**Ovis aries Monocarboxylate transporter 1 (JEQ12_000688)**

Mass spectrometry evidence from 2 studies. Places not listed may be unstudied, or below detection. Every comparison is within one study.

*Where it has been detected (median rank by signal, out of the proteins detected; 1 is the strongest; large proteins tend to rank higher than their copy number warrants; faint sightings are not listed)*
- liver  rank 2100 of 4800 (1 study)

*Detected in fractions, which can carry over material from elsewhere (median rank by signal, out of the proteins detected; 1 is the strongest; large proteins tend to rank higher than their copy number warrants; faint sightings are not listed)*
- amniotic epithelial cells, culture medium  rank 160 of 2400 (1 study)
- amniotic epithelial cells, microvesicle-depleted culture medium  rank 160 of 2100 (1 study)